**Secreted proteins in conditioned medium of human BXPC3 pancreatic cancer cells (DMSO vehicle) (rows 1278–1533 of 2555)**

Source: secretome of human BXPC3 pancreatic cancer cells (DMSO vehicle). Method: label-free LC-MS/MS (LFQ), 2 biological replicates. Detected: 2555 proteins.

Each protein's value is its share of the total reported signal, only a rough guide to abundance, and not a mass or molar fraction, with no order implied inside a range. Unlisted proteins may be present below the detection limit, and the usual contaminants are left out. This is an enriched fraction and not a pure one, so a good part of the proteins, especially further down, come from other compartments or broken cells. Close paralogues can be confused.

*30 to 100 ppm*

| Gene | Protein | Known location |
| --- | --- | --- |
| AAMP | Angio-associated migratory cell protein | cell membrane and cytoplasm |
| ADH1C/ADH1A/ADH1B | Alcohol dehydrogenase 1C | cytoplasm |
| AFDN | Afadin |  |
| AIFM1 | Apoptosis-inducing factor 1, mitochondrial | mitochondrion and cytoplasm |
| ALAD | Delta-aminolevulinic acid dehydratase | cytoplasm and cytosol |
| AP1B1 | AP-1 complex subunit beta-1 | Golgi and cytoplasmic vesicle |
| AP3B1 | AP-3 complex subunit beta-1 | cytoplasmic vesicle and clathrin-coated vesicle membrane |
| ARPIN | Arpin | cell projection and lamellipodium |
| ARSA | Arylsulfatase A | endoplasmic reticulum and lysosome |
| ATP1B3 | Sodium/potassium-transporting ATPase subunit beta-3 | apical cell membrane and basolateral cell membrane |
| ATP5F1A | ATP synthase F(1) complex subunit alpha, mitochondrial | mitochondrion and cell membrane |
| B3GAT3 | Galactosylgalactosylxylosylprotein 3-beta-glucuronosyltransferase 3 | Golgi |
| B3GNT7 | UDP-GlcNAc:betaGal beta-1,3-N-acetylglucosaminyltransferase 7 | Golgi |
| BAIAP2 | BAR/IMD domain-containing adapter protein 2 | cytoplasm and membrane |
| BASP1 | Brain acid soluble protein 1 | cell membrane and cell projection |
| BICD2 | Protein bicaudal D homolog 2 | Golgi and cytoplasm |
| BRK1 | Protein BRICK1 | cytoplasm and cytoskeleton |
| BZW2 | eIF5-mimic protein 1 | cytoplasm |
| CA12 | Carbonic anhydrase 12 | membrane and cell membrane |
| CARHSP1 | Calcium-regulated heat-stable protein 1 | cytoplasm and p-body |
| CARS1 | Cysteine--tRNA ligase, cytoplasmic | cytoplasm |
| CCAR1 | Cell division cycle and apoptosis regulator protein 1 | cytoplasm and perinuclear region |
| CCS | Copper chaperone for superoxide dismutase | cytoplasm |
| CDH2 | Cadherin-2 | cell membrane and sarcolemma |
| CDK5RAP3 | CDK5 regulatory subunit-associated protein 3 | endoplasmic reticulum and cytoplasm |
| CFDP1 | Craniofacial development protein 1 | chromosome and centromere |
| CIRBP | Cold-inducible RNA-binding protein | nucleus and nucleoplasm |
| COL5A2 | Collagen alpha-2(V) chain | secreted and extracellular space |
| COPS3 | COP9 signalosome complex subunit 3 | cytoplasm and nucleus |
| COPS8 | COP9 signalosome complex subunit 8 | cytoplasm and nucleus |
| COX4I1 | Cytochrome c oxidase subunit 4 isoform 1, mitochondrial | mitochondrion |
| CRK | Adapter molecule crk | cytoplasm and cell membrane |
| CTBP1 | C-terminal-binding protein 1 | cytoplasm and nucleus |
| CTPS1 | CTP synthase 1 | cytoplasm and cytosol |
| DCTN3 | Dynactin subunit 3 | cytoplasm and cytoskeleton |
| DDI2 | Protein DDI1 homolog 2 | cytoplasm and cytosol |
| DDX23 | Probable ATP-dependent RNA helicase DDX23 | nucleus and chromosome |
| DFFA | DNA fragmentation factor subunit alpha | cytoplasm |
| DLAT | Dihydrolipoyllysine-residue acetyltransferase component of pyruvate dehydrogenase complex, mitochondrial | mitochondrion |
| DLG1 | Disks large homolog 1 |  |
| DNAJA1 | DnaJ homolog subfamily A member 1 | membrane and cytoplasm |
| DOCK5 | Dedicator of cytokinesis protein 5 | cytoplasm and cell membrane |
| EIF2B2 | Translation initiation factor eIF2B subunit beta | cytoplasm and cytosol |
| EIF2S2 | Eukaryotic translation initiation factor 2 subunit 2 | cytoplasm and cytosol |
| EIF4G2 | Eukaryotic translation initiation factor 4 gamma 2 |  |
| ENAH | Protein enabled homolog | cytoplasm and cytoskeleton |
| EPHB2 | Ephrin type-B receptor 2 | cell membrane and cell projection |
| EPHB3 | Ephrin type-B receptor 3 | cell membrane and cell projection |
| EPS8L2 | Epidermal growth factor receptor kinase substrate 8-like protein 2 | cytoplasm and cell projection |
| ESYT1 | Extended synaptotagmin-1 | endoplasmic reticulum and cell membrane |
| EXOSC4 | Exosome complex component RRP41 | cytoplasm and nucleus |
| FAM3A | Protein FAM3A | secreted |
| FGFR3 | Fibroblast growth factor receptor 3 | cell membrane and cytoplasmic vesicle |
| FKBP3 | Peptidyl-prolyl cis-trans isomerase FKBP3 | nucleus |
| FXR1 | RNA-binding protein FXR1 | cytoplasm and cytoplasmic ribonucleoprotein granule |
| GBA1 | Lysosomal acid glucosylceramidase | lysosome |
| GFUS | GDP-L-fucose synthase |  |
| GTF2F2 | General transcription factor IIF subunit 2 | nucleus |
| HIBADH | 3-hydroxyisobutyrate dehydrogenase, mitochondrial | mitochondrion |
| HMGN1 | Non-histone chromosomal protein HMG-14 | nucleus and cytoplasm |
| HNRNPH2 | Heterogeneous nuclear ribonucleoprotein H2 | nucleus and nucleoplasm |
| IARS1 | Isoleucine--tRNA ligase, cytoplasmic | cytoplasm and cytosol |
| IDS | Iduronate 2-sulfatase | lysosome |
| IK | Protein Red | nucleus and nucleoplasm |
| INPP1 | Inositol polyphosphate 1-phosphatase |  |
| IPO5 | Importin-5 | cytoplasm and nucleus |
| ITPA | Inosine triphosphate pyrophosphatase | cytoplasm |
| KIF2A | Kinesin-like protein KIF2A | cytoplasm and cytoskeleton |
| KLC1 | Kinesin light chain 1 | cell projection and growth cone |
| KMT2C | Histone-lysine N-methyltransferase 2C | nucleus |
| LBR | Delta(14)-sterol reductase LBR | nucleus and endoplasmic reticulum |
| LEO1 | RNA polymerase-associated protein LEO1 | nucleus |
| LHPP | Phospholysine phosphohistidine inorganic pyrophosphate phosphatase | cytoplasm and nucleus |
| LOX | Protein-lysine 6-oxidase | secreted and extracellular space |
| LRP5 | Low-density lipoprotein receptor-related protein 5 | membrane and endoplasmic reticulum |
| LUC7L3 | Luc7-like protein 3 | nucleus |
| MACROH2A1 | Core histone macro-H2A.1 | nucleus and chromosome |
| MANSC1 | MANSC domain-containing protein 1 | membrane |
| MAPK1 | Mitogen-activated protein kinase 1 | cytoplasm and cytoskeleton |
| MDK | Midkine | secreted |
| ME1 | NADP-dependent malic enzyme | cytoplasm |
| METRNL | Meteorin-like protein | secreted |
| MICALL1 | MICAL-like protein 1 | recycling endosome membrane and late endosome membrane |
| MISP | Mitotic interactor and substrate of PLK1 | cell junction and focal adhesion |
| MRE11 | Double-strand break repair protein MRE11 | nucleus and chromosome |
| MVD | Diphosphomevalonate decarboxylase | cytoplasm |
| NARS1 | Asparagine--tRNA ligase, cytoplasmic | cytoplasm |
| NCBP2 | Nuclear cap-binding protein subunit 2 | nucleus and cytoplasm |
| NEDD8 | Ubiquitin-like protein NEDD8 | nucleus |
| NIPSNAP3A | Protein NipSnap homolog 3A | cytoplasm and cytosol |
| NOMO2/NOMO1/NOMO3 | BOS complex subunit NOMO2 | endoplasmic reticulum |
| NQO1 | NAD(P)H dehydrogenase [quinone] 1 | cytoplasm and cytosol |
| NSUN2 | RNA cytosine C(5)-methyltransferase NSUN2 | nucleus and nucleolus |
| NUDT9 | ADP-ribose pyrophosphatase, mitochondrial | mitochondrion |
| NUP214 | Nuclear pore complex protein Nup214 | nucleus and nuclear pore complex |
| OCIAD1 | OCIA domain-containing protein 1 | endosome |
| PABPC4 | Polyadenylate-binding protein 4 | cytoplasm |
| PAICS | Bifunctional phosphoribosylaminoimidazole carboxylase/phosphoribosylaminoimidazole succinocarboxamide synthetase |  |
| PAK2 | Serine/threonine-protein kinase PAK 2 | cytoplasm and nucleus |
| PARP1 | Poly [ADP-ribose] polymerase 1 | chromosome and nucleus |
| PCBP2 | Poly(rC)-binding protein 2 | nucleus and cytoplasm |
| PDGFB | Platelet-derived growth factor subunit B | secreted |
| PFN2 | Profilin-2 | cytoplasm and cytoskeleton |
| PGP | Glycerol-3-phosphate phosphatase |  |
| PIN1 | Peptidyl-prolyl cis-trans isomerase NIMA-interacting 1 | nucleus and cytoplasm |
| PKP3 | Plakophilin-3 | nucleus and cell junction |
| PLAA | Phospholipase A-2-activating protein | nucleus and cytoplasm |
| PLEKHA1 | Pleckstrin homology domain-containing family A member 1 | cytoplasm and cell membrane |
| POLR2E | DNA-directed RNA polymerases I, II, and III subunit RPABC1 | nucleus and nucleolus |
| PPCS | Phosphopantothenate--cysteine ligase |  |
| PPP3CA | Protein phosphatase 3 catalytic subunit alpha | cytoplasm and cell membrane |
| PRKAR1A | cAMP-dependent protein kinase type I-alpha regulatory subunit | cell membrane |
| PRPF40A | Pre-mRNA-processing factor 40 homolog A | nucleus |
| PRSS23 | Serine protease 23 | secreted |
| PSMC5 | 26S proteasome regulatory subunit 8 | cytoplasm and nucleus |
| PSMD1 | 26S proteasome non-ATPase regulatory subunit 1 |  |
| PSMD5 | 26S proteasome non-ATPase regulatory subunit 5 |  |
| PSME3 | Proteasome activator complex subunit 3 | nucleus and cytoplasm |
| PTPRG | Receptor-type tyrosine-protein phosphatase gamma | membrane |
| PURB | Transcriptional regulator protein Pur-beta | nucleus |
| RAB5B | Ras-related protein Rab-5B | cell membrane and early endosome membrane |
| RAB6A | Ras-related protein Rab-6A | Golgi and cytoplasmic vesicle |
| RABEP2 | Rab GTPase-binding effector protein 2 | cytoplasm and early endosome |
| RAC1 | Ras-related C3 botulinum toxin substrate 1 | cell membrane and melanosome |
| RAE1 | mRNA export factor RAE1 | cytoplasm and nucleus |
| RBM17 | Splicing factor 45 | nucleus |
| REEP5 | Receptor expression-enhancing protein 5 | endoplasmic reticulum and sarcoplasmic reticulum membrane |
| RNF114 | E3 ubiquitin-protein ligase RNF114 | cytoplasm and nucleus |
| RP2 | Protein XRP2 | cell membrane and cell projection |
| RPA2 | Replication protein A 32 kDa subunit | nucleus and pml body |
| RPL13 | Large ribosomal subunit protein eL13 | cytoplasm |
| RPL22 | Large ribosomal subunit protein eL22 | cytoplasm |
| RPL3 | Large ribosomal subunit protein uL3 | nucleus and nucleolus |
| RPL5 | Large ribosomal subunit protein uL18 | cytoplasm and nucleus |
| RPS2 | Small ribosomal subunit protein uS5 | cytoplasm and nucleus |
| SART1 | U4/U6.U5 tri-snRNP-associated protein 1 | nucleus |
| SCAF11 | Protein SCAF11 | nucleus |
| SCRIB | Protein scribble homolog | cell membrane and cell junction |
| SDE2 | Splicing regulator SDE2 | nucleus and cytoplasm |
| SELENBP1 | Methanethiol oxidase | nucleus and cytoplasm |
| SERPINF1 | Pigment epithelium-derived factor | secreted and melanosome |
| SF3A2 | Splicing factor 3A subunit 2 | nucleus |
| SNRPA1 | U2 small nuclear ribonucleoprotein A' | nucleus |
| SNRPD1 | Small nuclear ribonucleoprotein Sm D1 | cytoplasm and cytosol |
| SNX1 | Sorting nexin-1 | endosome membrane and Golgi |
| SON | Protein SON | nucleus |
| SPAG9 | C-Jun-amino-terminal kinase-interacting protein 4 | cytoplasm and perinuclear region |
| SQSTM1 | Sequestosome-1 | cytoplasmic vesicle and autophagosome |
| SRP9 | Signal recognition particle 9 kDa protein | cytoplasm |
| STAG2 | Cohesin subunit SA-2 | nucleus and chromosome |
| STAMBP | STAM-binding protein | nucleus and membrane |
| STC1 | Stanniocalcin-1 | secreted |
| STK24 | Serine/threonine-protein kinase 24 | cytoplasm and nucleus |
| STRN4 | Striatin-4 | cytoplasm |
| SUGT1 | Protein SGT1 homolog | cytoplasm and nucleus |
| SUPT4H1 | Transcription elongation factor SPT4 | nucleus |
| THOC3 | THO complex subunit 3 | nucleus |
| THSD4 | Thrombospondin type-1 domain-containing protein 4 | secreted and extracellular space |
| TIMM8B | Mitochondrial import inner membrane translocase subunit Tim8 B | mitochondrion |
| TP53BP1 | TP53-binding protein 1 | nucleus and chromosome |
| TRAP1 | Heat shock protein 75 kDa, mitochondrial | mitochondrion |
| TRIM25 | E3 ubiquitin/ISG15 ligase TRIM25 | cytoplasm and stress granule |
| TRIP6 | Thyroid receptor-interacting protein 6 | cytoplasm and cytoskeleton |
| TSG101 | Tumor susceptibility gene 101 protein | cytoplasm and early endosome membrane |
| TSN | Translin | cytoplasm and nucleus |
| TTLL12 | Tubulin--tyrosine ligase-like protein 12 | cytoplasm and midbody |
| TUFM | Elongation factor Tu, mitochondrial | mitochondrion |
| TYMP | Thymidine phosphorylase |  |
| TYRO3 | Tyrosine-protein kinase receptor TYRO3 | cell membrane |
| U2AF1 | Splicing factor U2AF 35 kDa subunit | nucleus |
| UBXN7 | UBX domain-containing protein 7 | nucleus |
| VTA1 | Vacuolar protein sorting-associated protein VTA1 homolog | cytoplasm and endosome membrane |
| VWA8 | von Willebrand factor A domain-containing protein 8 | mitochondrion and peroxisome |
| WDR77 | Methylosome protein WDR77 | nucleus and cytoplasm |
| WTAP | Pre-mRNA-splicing regulator WTAP | nucleus and nucleoplasm |
| YKT6 | Synaptobrevin homolog YKT6 | cytoplasm and cytosol |
| YLPM1 | YLP motif-containing protein 1 | nucleus |

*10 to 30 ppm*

| Gene | Name | Known location |
| --- | --- | --- |
| ADH7 | All-trans-retinol dehydrogenase [NAD(+)] ADH7 | cytoplasm |
| AIP | AH receptor-interacting protein | cytoplasm |
| AKR7A2 | Aflatoxin B1 aldehyde reductase member 2 | mitochondrion and Golgi |
| ARF3/ARF1 | ADP-ribosylation factor 3 | Golgi and cytoplasm |
| ARHGAP1 | Rho GTPase-activating protein 1 | cytoplasm |
| BAIAP2L1 | BAR/IMD domain-containing adapter protein 2-like 1 | cytoplasm and cytoskeleton |
| BGN | Biglycan | secreted and extracellular space |
| CELSR1 | Cadherin EGF LAG seven-pass G-type receptor 1 | cell membrane |
| CEP170B | Centrosomal protein of 170 kDa protein B | cytoplasm and cytoskeleton |
| CLINT1 | Clathrin interactor 1 | cytoplasm and perinuclear region |
| COPS7A | COP9 signalosome complex subunit 7a | cytoplasm and nucleus |
| CRYZ | Quinone oxidoreductase | cytoplasm |
| CTBP2 | C-terminal-binding protein 2 | nucleus and synapse |
| CUL4B | Cullin-4B | cytoplasm and nucleus |
| CUTA | Protein CutA |  |
| DDRGK1 | DDRGK domain-containing protein 1 | endoplasmic reticulum |
| DIDO1 | Death-inducer obliterator 1 | cytoplasm and nucleus |
| DLK2 | Protein delta homolog 2 | membrane |
| DNPEP | Aspartyl aminopeptidase | cytoplasm |
| DYNC1LI2 | Cytoplasmic dynein 1 light intermediate chain 2 | cytoplasm and cytoskeleton |
| FKBP10 | Peptidyl-prolyl cis-trans isomerase FKBP10 | endoplasmic reticulum |
| GALNT10 | Polypeptide N-acetylgalactosaminyltransferase 10 | Golgi |
| GDI1 | Rab GDP dissociation inhibitor alpha | cytoplasm and Golgi |
| GOLGA3 | Golgin subfamily A member 3 | cytoplasm and Golgi |
| HOOK2 | Protein Hook homolog 2 | cytoplasm and cytoskeleton |
| ILKAP | Integrin-linked kinase-associated serine/threonine phosphatase 2C | cytoplasm |
| IST1 | IST1 homolog | cytoplasmic vesicle and cytoplasm |
| JAKMIP1 | Janus kinase and microtubule-interacting protein 1 | cytoplasm and cytoskeleton |
| KYNU | Kynureninase | cytoplasm and cytosol |
| LIPA | Lysosomal acid lipase/cholesteryl ester hydrolase | lysosome |
| LOXL2 | Lysyl oxidase homolog 2 | secreted and extracellular space |
| MAVS | Mitochondrial antiviral-signaling protein | mitochondrion and peroxisome |
| MCM3 | DNA replication licensing factor MCM3 | nucleus and chromosome |
| MEGF8 | Multiple epidermal growth factor-like domains protein 8 | membrane |
| MFAP1 | Microfibrillar-associated protein 1 | nucleus |
| MIA3 | Transport and Golgi organization protein 1 homolog | endoplasmic reticulum |
| NCOA5 | Nuclear receptor coactivator 5 | nucleus |
| NCR3LG1 | Natural cytotoxicity triggering receptor 3 ligand 1 | cell membrane |
| NCSTN | Nicastrin | membrane and cytoplasmic vesicle membrane |
| NDE1 | Nuclear distribution protein nudE homolog 1 | cytoplasm and cytoskeleton |
| OTUD6B | Deubiquitinase OTUD6B |  |
| OXSR1 | Serine/threonine-protein kinase OSR1 | cytoplasm |
| PEA15 | Astrocytic phosphoprotein PEA-15 | cytoplasm |
| PLAT | Tissue-type plasminogen activator | secreted and extracellular space |
| POLR1C | DNA-directed RNA polymerases I and III subunit RPAC1 | nucleus and nucleolus |
| PPFIA1 | Liprin-alpha-1 | cytoplasm and cell cortex |
| PPP1R14B | Protein phosphatase 1 regulatory subunit 14B | cytoplasm |
| PSMD7 | 26S proteasome non-ATPase regulatory subunit 7 |  |
| PTRHD1 | Putative peptidyl-tRNA hydrolase PTRHD1 |  |
| PYM1 | Partner of Y14 and mago | cytoplasm and nucleus |
| RAB1B | Ras-related protein Rab-1B | cytoplasm and membrane |
| RAD21 | Double-strand-break repair protein rad21 homolog | nucleus and chromosome |
| RBM14 | RNA-binding protein 14 | nucleus and nucleolus |
| RECQL | ATP-dependent DNA helicase Q1 | nucleus |
| RPA3 | Replication protein A 14 kDa subunit | nucleus |
| RPL7 | Large ribosomal subunit protein uL30 | cytoplasm |
| RPS15A | Small ribosomal subunit protein uS8 | cytoplasm and nucleus |
| RPS20 | Small ribosomal subunit protein uS10 | cytoplasm |
| SDCBP2 | Syntenin-2 | cytoplasm and nucleus |
| SERPINI1 | Neuroserpin | secreted and cytoplasmic vesicle |
| SF3B4 | Splicing factor 3B subunit 4 | nucleus |
| SGCE | Epsilon-sarcoglycan |  |
| SGTA | Small glutamine-rich tetratricopeptide repeat-containing protein alpha | cytoplasm and nucleus |
| SH3BP1/BARGIN | SH3 domain-binding protein 1 | cell projection and cell junction |
| SKIC8 | Superkiller complex protein 8 | nucleus and cytoplasm |
| SNRPD2 | Small nuclear ribonucleoprotein Sm D2 | cytoplasm and cytosol |
| SNX3 | Sorting nexin-3 | early endosome and cytoplasmic vesicle |
| SPTBN2 | Spectrin beta chain, non-erythrocytic 2 | cytoplasm and cytoskeleton |
| SRC | Proto-oncogene tyrosine-protein kinase Src | cell membrane and mitochondrion |
| SRSF4 | Serine/arginine-rich splicing factor 4 | nucleus |
| ST14 | Suppressor of tumorigenicity 14 protein | membrane |
| ST3GAL1 | CMP-N-acetylneuraminate-beta-galactosamide-alpha-2,3-sialyltransferase 1 | Golgi and secreted |
| TMEM132A | Transmembrane protein 132A | Golgi and endoplasmic reticulum |
| TNPO1/TNPO2 | Transportin-1 | cytoplasm and nucleus |
| UBAP2L | Ubiquitin-associated protein 2-like | nucleus and chromosome |
| UBE2Z | Ubiquitin-conjugating enzyme E2 Z | cytoplasm and nucleus |
| UCHL5 | Ubiquitin carboxyl-terminal hydrolase isozyme L5 | cytoplasm and nucleus |
| VAMP8 | Vesicle-associated membrane protein 8 | lysosome and early endosome membrane |
| ZC3H14 | Zinc finger CCCH domain-containing protein 14 | nucleus and cytoplasm |